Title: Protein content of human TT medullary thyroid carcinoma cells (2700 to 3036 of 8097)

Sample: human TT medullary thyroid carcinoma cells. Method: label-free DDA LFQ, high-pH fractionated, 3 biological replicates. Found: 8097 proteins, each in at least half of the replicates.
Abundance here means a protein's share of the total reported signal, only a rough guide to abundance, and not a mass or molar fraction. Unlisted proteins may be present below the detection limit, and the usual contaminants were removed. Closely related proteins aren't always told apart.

CDC27 (Cell division cycle protein 27 homolog): 53 ppm; PACSIN2 (Protein kinase C and casein kinase substrate in neurons protein 2): 53 ppm; TRIP13 (Pachytene checkpoint protein 2 homolog): 53 ppm; RALA (Ras-related protein Ral-A): 53 ppm; INTS4 (Integrator complex subunit 4): 53 ppm; NF1 (Neurofibromin): 53 ppm; FABP6 (Gastrotropin): 53 ppm; RMDN3 (Regulator of microtubule dynamics protein 3): 53 ppm; NUDT14 (Uridine diphosphate glucose pyrophosphatase NUDT14): 53 ppm; ENPP4 (Bis(5'-adenosyl)-triphosphatase ENPP4): 53 ppm; GIPC1 (PDZ domain-containing protein GIPC1): 53 ppm; CETN2 (Centrin-2): 53 ppm; ATP5PF (ATP synthase peripheral stalk subunit F6, mitochondrial): 53 ppm; DHRS13 (Dehydrogenase/reductase SDR family member 13): 53 ppm; MYO7B (Unconventional myosin-VIIb): 53 ppm; STX6 (Syntaxin-6): 53 ppm; SNX17 (Sorting nexin-17): 52 ppm; CTPS2 (CTP synthase 2): 52 ppm; ZNF318 (Zinc finger protein 318): 52 ppm; GSK3A (Glycogen synthase kinase-3 alpha): 52 ppm.
FYTTD1 (UAP56-interacting factor): 52 ppm; ARMC1 (Armadillo repeat-containing protein 1): 52 ppm; ARPC5L (Actin-related protein 2/3 complex subunit 5-like protein): 52 ppm; PPP3CB (Serine/threonine-protein phosphatase 2B catalytic subunit beta isoform): 52 ppm; REEP2 (Receptor expression-enhancing protein 2): 52 ppm; NDUFB11 (NADH dehydrogenase [ubiquinone] 1 beta subcomplex subunit 11, mitochondrial): 52 ppm; GIGYF2 (GRB10-interacting GYF protein 2): 52 ppm; CRTAP (Cartilage-associated protein): 52 ppm; BTAF1 (TATA-binding protein-associated factor 172): 52 ppm; CEACAM6 (Cell adhesion molecule CEACAM6): 52 ppm; DDX56 (Probable ATP-dependent RNA helicase DDX56): 52 ppm; COG5 (Conserved oligomeric Golgi complex subunit 5): 52 ppm; AGPAT1 (1-acyl-sn-glycerol-3-phosphate acyltransferase alpha): 52 ppm; NDC80 (Kinetochore protein NDC80 homolog): 52 ppm; SYT17 (Synaptotagmin-17): 52 ppm; DPM1 (Dolichol-phosphate mannosyltransferase subunit 1): 52 ppm; COMMD9 (COMM domain-containing protein 9): 52 ppm; ATP6V0A1 (V-type proton ATPase 116 kDa subunit a 1): 52 ppm; KRI1 (Protein KRI1 homolog): 52 ppm; SCO1 (Protein SCO1 homolog, mitochondrial): 52 ppm.
ABLIM1 (Actin-binding LIM protein 1): 52 ppm; GYG1 (Glycogenin-1): 52 ppm; STX4 (Syntaxin-4): 52 ppm; POLR3A (DNA-directed RNA polymerase III subunit RPC1): 52 ppm; TLE3 (Transducin-like enhancer protein 3): 52 ppm; DDX41 (Probable ATP-dependent RNA helicase DDX41): 52 ppm; LTBP3 (Latent-transforming growth factor beta-binding protein 3): 52 ppm; MOB1A (MOB kinase activator 1A): 51 ppm; ALG2 (Alpha-1,3/1,6-mannosyltransferase ALG2): 51 ppm; SEZ6L2 (Seizure 6-like protein 2): 51 ppm; NGDN (Neuroguidin): 51 ppm; WASF1 (Actin-binding protein WASF1): 51 ppm; TXNDC9 (Thioredoxin domain-containing protein 9): 51 ppm; MAD1L1 (Mitotic spindle assembly checkpoint protein MAD1): 51 ppm; DHCR24 (Delta(24)-sterol reductase): 51 ppm; RAB12 (Ras-related protein Rab-12): 51 ppm; PLEKHA6 (Pleckstrin homology domain-containing family A member 6): 51 ppm; NR3C1 (Glucocorticoid receptor): 51 ppm; WTAP (Pre-mRNA-splicing regulator WTAP): 51 ppm; IDUA (Alpha-L-iduronidase): 51 ppm.
PTBP2 (Polypyrimidine tract-binding protein 2): 51 ppm; NUP58 (Nucleoporin p58/p45): 51 ppm; ABCC1 (Multidrug resistance-associated protein 1): 51 ppm; NIP7 (60S ribosome subunit biogenesis protein NIP7 homolog): 51 ppm; VPS33A (Vacuolar protein sorting-associated protein 33A): 51 ppm; ACY1 (Aminoacylase-1): 51 ppm; SULT1A1 (Sulfotransferase 1A1): 51 ppm; IWS1 (Protein IWS1 homolog): 51 ppm; MTAP (S-methyl-5'-thioadenosine phosphorylase): 51 ppm; KRR1 (KRR1 small subunit processome component homolog): 51 ppm; PTPN13 (Tyrosine-protein phosphatase non-receptor type 13): 51 ppm; POLR2H (DNA-directed RNA polymerases I, II, and III subunit RPABC3): 51 ppm; LMAN2L (VIP36-like protein): 51 ppm; CHD2 (Chromodomain-helicase-DNA-binding protein 2): 51 ppm; DNAJC7 (DnaJ homolog subfamily C member 7): 51 ppm; COLGALT1 (Procollagen galactosyltransferase 1): 51 ppm; SNAP23 (Synaptosomal-associated protein 23): 51 ppm; MED14 (Mediator of RNA polymerase II transcription subunit 14): 51 ppm; ELAVL2 (ELAV-like protein 2): 51 ppm; PI4KA (Phosphatidylinositol 4-kinase alpha): 50 ppm.
TMEM14C (Transmembrane protein 14C): 50 ppm; SRPK1 (SRSF protein kinase 1): 50 ppm; APPL2 (DCC-interacting protein 13-beta): 50 ppm; TAB1 (TGF-beta-activated kinase 1 and MAP3K7-binding protein 1): 50 ppm; MRPS9 (Small ribosomal subunit protein uS9m): 50 ppm; NFIC (Nuclear factor 1 C-type): 50 ppm; DYNLRB1/DYNLRB2 (Dynein light chain roadblock-type 1): 50 ppm; PCF11 (Pre-mRNA cleavage complex 2 protein Pcf11): 50 ppm; RRM2B (Ribonucleoside-diphosphate reductase subunit M2 B): 50 ppm; ASNS (Asparagine synthetase [glutamine-hydrolyzing]): 50 ppm; CD59 (CD59 glycoprotein): 50 ppm; HARS2 (Histidine--tRNA ligase, mitochondrial): 50 ppm; PARD3 (Partitioning defective 3 homolog): 50 ppm; WDR12 (Ribosome biogenesis protein WDR12): 50 ppm; LSM14B (Protein LSM14 homolog B): 50 ppm; XRN1 (5'-3' exoribonuclease 1): 50 ppm; LSAMP (Limbic system-associated membrane protein): 50 ppm; PPP1R9A (Neurabin-1): 50 ppm; VPS36 (Vacuolar protein-sorting-associated protein 36): 50 ppm; RAE1 (mRNA export factor RAE1): 50 ppm.
MPP1 (55 kDa erythrocyte membrane protein): 50 ppm; ABR (Active breakpoint cluster region-related protein): 50 ppm; UTP18 (U3 small nucleolar RNA-associated protein 18 homolog): 50 ppm; CRELD2 (Protein disulfide isomerase CRELD2): 50 ppm; PHKB (Phosphorylase b kinase regulatory subunit beta): 50 ppm; CYB5A (Cytochrome b5): 50 ppm; NRBP1 (Nuclear receptor-binding protein): 50 ppm; MGME1 (Mitochondrial genome maintenance exonuclease 1): 50 ppm; METTL13 (eEF1A lysine and N-terminal methyltransferase): 50 ppm; HSD17B7 (3-keto-steroid reductase/17-beta-hydroxysteroid dehydrogenase 7): 50 ppm; ATOX1 (Copper transport protein ATOX1): 50 ppm; SRSF11 (Serine/arginine-rich splicing factor 11): 50 ppm; FECH (Ferrochelatase, mitochondrial): 50 ppm; RAB35 (Ras-related protein Rab-35): 50 ppm; SLC4A1AP (Kanadaptin): 49 ppm; WDR46 (WD repeat-containing protein 46): 49 ppm; PRCC (Proline-rich protein PRCC): 49 ppm; VPS16 (Vacuolar protein sorting-associated protein 16 homolog): 49 ppm; CHD7 (Chromodomain-helicase-DNA-binding protein 7): 49 ppm; RFC1 (Replication factor C subunit 1): 49 ppm.
MAP2K4 (Dual specificity mitogen-activated protein kinase kinase 4): 49 ppm; DHX57 (Putative ATP-dependent RNA helicase DHX57): 49 ppm; FTH1 (Ferritin heavy chain): 49 ppm; TATDN1 (Deoxyribonuclease TATDN1): 49 ppm; PDP1 ([Pyruvate dehydrogenase [acetyl-transferring]]-phosphatase 1, mitochondrial): 49 ppm; KIF3A (Kinesin-like protein KIF3A): 49 ppm; RPA3 (Replication protein A 14 kDa subunit): 49 ppm; INTS2 (Integrator complex subunit 2): 49 ppm; PELP1 (Proline-, glutamic acid- and leucine-rich protein 1): 49 ppm; IKBIP (Inhibitor of nuclear factor kappa-B kinase-interacting protein): 49 ppm; BOD1L1 (Biorientation of chromosomes in cell division protein 1-like 1): 49 ppm; MED1 (Mediator of RNA polymerase II transcription subunit 1): 49 ppm; TIMP1 (Metalloproteinase inhibitor 1): 49 ppm; ERCC3 (General transcription and DNA repair factor IIH helicase/translocase subunit XPB): 49 ppm; ZC3HAV1L (Zinc finger CCCH-type antiviral protein 1-like): 49 ppm; SEC24B (Protein transport protein Sec24B): 49 ppm; GMPPA (Mannose-1-phosphate guanylyltransferase regulatory subunit alpha): 49 ppm; DNAJC1 (DnaJ homolog subfamily C member 1): 49 ppm; ANKFY1 (Rabankyrin-5): 49 ppm; ECHDC1 (Ethylmalonyl-CoA decarboxylase): 49 ppm.
INTS7 (Integrator complex subunit 7): 49 ppm; PPP6C (Serine/threonine-protein phosphatase 6 catalytic subunit): 49 ppm; NCALD (Neurocalcin-delta): 49 ppm; MRPL23 (Large ribosomal subunit protein uL23m): 49 ppm; LSR (Lipolysis-stimulated lipoprotein receptor): 49 ppm; KIF13B (Kinesin-like protein KIF13B): 49 ppm; NBN (Nibrin): 49 ppm; TBK1 (Serine/threonine-protein kinase TBK1): 49 ppm; ZMYM2 (Zinc finger MYM-type protein 2): 48 ppm; EARS2 (Nondiscriminating glutamyl-tRNA synthetase EARS2, mitochondrial): 48 ppm; RBBP6 (E3 ubiquitin-protein ligase RBBP6): 48 ppm; SLC38A2 (Sodium-coupled neutral amino acid symporter 2): 48 ppm; RANBP9 (Ran-binding protein 9): 48 ppm; ZNF148 (Zinc finger protein 148): 48 ppm; NELFB (Negative elongation factor B): 48 ppm; HTATSF1 (17S U2 SnRNP complex component HTATSF1): 48 ppm; RETREG3 (Reticulophagy regulator 3): 48 ppm; MRPL45 (Large ribosomal subunit protein mL45): 48 ppm; EXOSC3 (Exosome complex component RRP40): 48 ppm; SCFD2 (Sec1 family domain-containing protein 2): 48 ppm.
CPM (Carboxypeptidase M): 48 ppm; RPL36AL (Ribosomal protein eL42-like): 48 ppm; NDUFS7 (NADH dehydrogenase [ubiquinone] iron-sulfur protein 7, mitochondrial): 48 ppm; DHX8 (ATP-dependent RNA helicase DHX8): 48 ppm; PDZD8 (PDZ domain-containing protein 8): 48 ppm; ITFG1 (T-cell immunomodulatory protein): 48 ppm; KIF3B (Kinesin-like protein KIF3B): 48 ppm; KIF23 (Kinesin-like protein KIF23): 48 ppm; AAAS (Aladin): 48 ppm; AHCYL1 (S-adenosylhomocysteine hydrolase-like protein 1): 48 ppm; PBDC1 (Protein PBDC1): 48 ppm; THUMPD1 (THUMP domain-containing protein 1): 48 ppm; MPP2 (MAGUK p55 subfamily member 2): 48 ppm; BRD1 (Bromodomain-containing protein 1): 47 ppm; CIT (Citron Rho-interacting kinase): 47 ppm; UTP6 (U3 small nucleolar RNA-associated protein 6 homolog): 47 ppm; TMED3 (Transmembrane emp24 domain-containing protein 3): 47 ppm; RTF1 (RNA polymerase-associated protein RTF1 homolog): 47 ppm; GATAD2A (Transcriptional repressor p66-alpha): 47 ppm; PTBP3 (Polypyrimidine tract-binding protein 3): 47 ppm.
EGFR (Epidermal growth factor receptor): 47 ppm; PEX3 (Peroxisomal biogenesis factor 3): 47 ppm; SIAE (Sialate O-acetylesterase): 47 ppm; ERBIN (Erbin): 47 ppm; CCDC90B (Coiled-coil domain-containing protein 90B, mitochondrial): 47 ppm; PEX11B (Peroxisomal membrane protein 11B): 47 ppm; PLPBP (Pyridoxal phosphate homeostasis protein): 47 ppm; FUT8 (Alpha-(1,6)-fucosyltransferase): 47 ppm; PAPSS2 (Bifunctional 3'-phosphoadenosine 5'-phosphosulfate synthase 2): 47 ppm; CHUK (Inhibitor of nuclear factor kappa-B kinase subunit alpha): 47 ppm; OAS3 (2'-5'-oligoadenylate synthase 3): 47 ppm; NEMF (Ribosome quality control complex subunit NEMF): 47 ppm; CALD1 (Caldesmon): 47 ppm; PIK3C2A (Phosphatidylinositol 4-phosphate 3-kinase C2 domain-containing subunit alpha): 47 ppm; CARMIL2 (Capping protein, Arp2/3 and myosin-I linker protein 2): 47 ppm; ATG2A (Autophagy-related protein 2 homolog A): 47 ppm; RBM22 (Pre-mRNA-splicing factor RBM22): 47 ppm; AUP1 (Lipid droplet-regulating VLDL assembly factor AUP1): 47 ppm; ROMO1 (Reactive oxygen species modulator 1): 47 ppm; STX18 (Syntaxin-18): 47 ppm.
TP53I11 (Tumor protein p53-inducible protein 11): 47 ppm; NCAPH (Condensin complex subunit 2): 47 ppm; NEDD4L (E3 ubiquitin-protein ligase NEDD4-like): 47 ppm; LIMCH1 (LIM and calponin homology domains-containing protein 1): 47 ppm; IMPDH1 (Inosine-5'-monophosphate dehydrogenase 1): 47 ppm; CHMP5 (Charged multivesicular body protein 5): 46 ppm; TPPP (Tubulin polymerization-promoting protein): 46 ppm; SEC23A (Protein transport protein Sec23A): 46 ppm; DNAAF5 (Dynein axonemal assembly factor 5): 46 ppm; FLVCR1 (Choline/ethanolamine transporter FLVCR1): 46 ppm; TBC1D15 (TBC1 domain family member 15): 46 ppm; GOPC (Golgi-associated PDZ and coiled-coil motif-containing protein): 46 ppm; RPL39P5/RPL39 (Putative ribosomal protein eL39-like 5): 46 ppm; NDUFS5 (NADH dehydrogenase [ubiquinone] iron-sulfur protein 5): 46 ppm; LEO1 (RNA polymerase-associated protein LEO1): 46 ppm; GNAI3 (Guanine nucleotide-binding protein G(i) subunit alpha-3): 46 ppm; SLC25A20 (Mitochondrial carnitine/acylcarnitine carrier protein): 46 ppm; MTFR1L (Mitochondrial fission regulator 1-like): 46 ppm; GCC1 (GRIP and coiled-coil domain-containing protein 1): 46 ppm; C1GALT1C1 (C1GALT1-specific chaperone 1): 46 ppm.
UBE2T (Ubiquitin-conjugating enzyme E2 T): 46 ppm; PPIP5K2 (Inositol hexakisphosphate and diphosphoinositol-pentakisphosphate kinase 2): 46 ppm; STRN4 (Striatin-4): 46 ppm; MRPS12 (Small ribosomal subunit protein uS12m): 46 ppm; RRP1 (Ribosomal RNA processing protein 1 homolog A): 46 ppm; ARMCX2 (Armadillo repeat-containing X-linked protein 2): 46 ppm; NFU1 (NFU1 iron-sulfur cluster scaffold homolog, mitochondrial): 46 ppm; OBSL1 (Obscurin-like protein 1): 46 ppm; FN1 (Fibronectin): 46 ppm; CDC40 (Pre-mRNA-processing factor 17): 46 ppm; SPECC1L (Cytospin-A): 46 ppm; TRAPPC8 (Trafficking protein particle complex subunit 8): 46 ppm; PHF14 (PHD finger protein 14): 46 ppm; ATG4B (Cysteine protease ATG4B): 46 ppm; MYO19 (Unconventional myosin-XIX): 46 ppm; NMD3 (60S ribosomal export protein NMD3): 45 ppm; PCYOX1L (Prenylcysteine oxidase 1-like): 45 ppm; PLP2 (Proteolipid protein 2): 45 ppm; TMEM87A (Transmembrane protein 87A): 45 ppm; SYNRG (Synergin gamma): 45 ppm.
HIF1AN (Hypoxia-inducible factor 1-alpha inhibitor): 45 ppm; COQ8A (Atypical kinase COQ8A, mitochondrial): 45 ppm; SEH1L (Nucleoporin SEH1): 45 ppm; BYSL (Bystin): 45 ppm; INSR (Insulin receptor): 45 ppm; TOM1 (Target of Myb1 membrane trafficking protein): 45 ppm; DNAJB12 (DnaJ homolog subfamily B member 12): 45 ppm; AGO3 (Protein argonaute-3): 45 ppm; VPS33B (Vacuolar protein sorting-associated protein 33B): 45 ppm; POLR1G (DNA-directed RNA polymerase I subunit RPA34): 45 ppm; MRPS17 (Small ribosomal subunit protein uS17m): 45 ppm; GSDMD (Gasdermin-D): 45 ppm; LHPP (Phospholysine phosphohistidine inorganic pyrophosphate phosphatase): 45 ppm; CD55 (Complement decay-accelerating factor): 45 ppm; WASHC4 (WASH complex subunit 4): 45 ppm; TAPBP (Tapasin): 45 ppm; DCK (Deoxycytidine kinase): 45 ppm; THYN1 (Thymocyte nuclear protein 1): 45 ppm; ESF1 (ESF1 homolog): 45 ppm; SMPDL3B (Acid sphingomyelinase-like phosphodiesterase 3b): 45 ppm.
USP24 (Ubiquitin carboxyl-terminal hydrolase 24): 45 ppm; AP1G2 (AP-1 complex subunit gamma-like 2): 45 ppm; CNNM3 (Metal transporter CNNM3): 45 ppm; ABCB10 (ATP-binding cassette sub-family B member 10, mitochondrial): 45 ppm; ARFGAP3 (ADP-ribosylation factor GTPase-activating protein 3): 45 ppm; MORC2 (ATPase MORC2): 45 ppm; DBI (Acyl-CoA-binding protein): 45 ppm; PAWR (PRKC apoptosis WT1 regulator protein): 45 ppm; CRAT (Carnitine O-acetyltransferase): 45 ppm; TMEM256 (Transmembrane protein 256): 45 ppm; EDEM3 (ER degradation-enhancing alpha-mannosidase-like protein 3): 44 ppm; PRTFDC1 (Phosphoribosyltransferase domain-containing protein 1): 44 ppm; TMEM106B (Transmembrane protein 106B): 44 ppm; AGO2 (Protein argonaute-2): 44 ppm; MEAF6 (Chromatin modification-related protein MEAF6): 44 ppm; MEPCE (7SK snRNA methylphosphate capping enzyme): 44 ppm; RAB5A (Ras-related protein Rab-5A): 44 ppm; L2HGDH (L-2-hydroxyglutarate dehydrogenase, mitochondrial): 44 ppm; ARMCX1 (Armadillo repeat-containing X-linked protein 1): 44 ppm; ACOT9 (Acyl-coenzyme A thioesterase 9, mitochondrial): 44 ppm.
RRP9 (U3 small nucleolar RNA-interacting protein 2): 44 ppm; VPS11 (Vacuolar protein sorting-associated protein 11 homolog): 44 ppm; CLEC16A (Protein CLEC16A): 44 ppm; FGD4 (FYVE, RhoGEF and PH domain-containing protein 4): 44 ppm; PDXK (Pyridoxal kinase): 44 ppm; CBX1 (Chromobox protein homolog 1): 44 ppm; EFL1 (Elongation factor-like GTPase 1): 44 ppm; GSN (Gelsolin): 44 ppm; DYNLL2 (Dynein light chain 2, cytoplasmic): 44 ppm; INTS6 (Integrator complex subunit 6): 44 ppm; PREPL (Prolyl endopeptidase-like): 44 ppm; CHKB (Choline/ethanolamine kinase): 44 ppm; ASL (Argininosuccinate lyase): 44 ppm; PQBP1 (Polyglutamine-binding protein 1): 44 ppm; SCAF1 (Splicing factor, arginine/serine-rich 19): 44 ppm; PCID2 (PCI domain-containing protein 2): 44 ppm; LSM14A (Protein LSM14 homolog A): 44 ppm; DCAF7 (DDB1- and CUL4-associated factor 7): 44 ppm; BUD23 (18S rRNA (guanine-N(7))-methyltransferase): 44 ppm; ITGA3 (Integrin alpha-3): 44 ppm.
TMEM30A (Cell cycle control protein 50A): 44 ppm; PDLIM5 (PDZ and LIM domain protein 5): 44 ppm; MYCBP (c-Myc-binding protein): 44 ppm; CWC15 (Spliceosome-associated protein CWC15 homolog): 44 ppm; LLGL2 (LLGL scribble cell polarity complex component 2): 44 ppm; ATE1 (Arginyl-tRNA--protein transferase 1): 44 ppm; INTS5 (Integrator complex subunit 5): 43 ppm; EPB41L1 (Band 4.1-like protein 1): 43 ppm; NDUFAF1 (Complex I intermediate-associated protein 30, mitochondrial): 43 ppm; DUSP23 (Dual specificity protein phosphatase 23): 43 ppm; CNOT3 (CCR4-NOT transcription complex subunit 3): 43 ppm; CDK16 (Cyclin-dependent kinase 16): 43 ppm; TMF1 (TATA element modulatory factor): 43 ppm; PLCB3 (1-phosphatidylinositol 4,5-bisphosphate phosphodiesterase beta-3): 43 ppm; FBXO2 (F-box only protein 2): 43 ppm; MRPL58 (Large ribosomal subunit protein mL62): 43 ppm; NCOR2 (Nuclear receptor corepressor 2): 43 ppm; PM20D2 (Xaa-Arg dipeptidase): 43 ppm; PPIL4 (Peptidyl-prolyl cis-trans isomerase-like 4): 43 ppm; COPS8 (COP9 signalosome complex subunit 8): 43 ppm.
RBM42 (RNA-binding protein 42): 43 ppm; EHBP1L1 (EH domain-binding protein 1-like protein 1): 43 ppm; TMEM230 (Transmembrane protein 230): 43 ppm; ZPR1 (Zinc finger protein ZPR1): 43 ppm; PPP4R1 (Serine/threonine-protein phosphatase 4 regulatory subunit 1): 43 ppm; PCYT1A (Choline-phosphate cytidylyltransferase A): 43 ppm; CLNS1A (Methylosome subunit pICln): 43 ppm; TERF2 (Telomeric repeat-binding factor 2): 43 ppm; RPS27L (Ribosomal protein eS27-like): 43 ppm; SLAIN2 (SLAIN motif-containing protein 2): 43 ppm; AIFM2 (Ferroptosis suppressor protein 1): 43 ppm; WDHD1 (WD repeat and HMG-box DNA-binding protein 1): 43 ppm; AOC1 (Diamine oxidase [copper-containing]): 43 ppm; KAT7 (Histone acetyltransferase KAT7): 43 ppm; CD276 (CD276 antigen): 43 ppm; PHLDB2 (Pleckstrin homology-like domain family B member 2): 43 ppm; EIPR1 (EARP and GARP complex-interacting protein 1): 43 ppm.